== Danio rerio minos1 (mitochondrial inner membrane organizing system 1) ==

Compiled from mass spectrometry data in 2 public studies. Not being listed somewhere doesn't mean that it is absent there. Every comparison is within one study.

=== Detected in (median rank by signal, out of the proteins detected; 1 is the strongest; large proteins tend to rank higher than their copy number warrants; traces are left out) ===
• ventricle; #1200 of 5000 (1 study)
• atrium; #1500 of 5300 (1 study)
• larval trunk; #1800 of 5700 (1 study)